Schizosaccharomyces pombe tom70 (Probable mitochondrial import receptor subunit tom70)

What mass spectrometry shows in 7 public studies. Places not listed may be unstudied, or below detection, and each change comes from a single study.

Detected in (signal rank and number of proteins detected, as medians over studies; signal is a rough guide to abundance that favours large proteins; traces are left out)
- cultured cells: no. 440 of 1800 (4 studies, 210 to 450)

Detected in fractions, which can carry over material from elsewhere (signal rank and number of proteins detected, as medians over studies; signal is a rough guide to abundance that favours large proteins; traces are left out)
- cultured cells, culture medium: no. 660 of 2800 (1 study)

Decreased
- Schizosaccharomyces pombe whole-cell lysates | phosphate-free medium for 12 h vs before starvation | 1.3x

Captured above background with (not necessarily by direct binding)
- Protein A pull-downs from Schizosaccharomyces pombe cells | Bin3-Protein A pull-down vs untagged control pull-down | quantified only in Bin3 bait (n=2)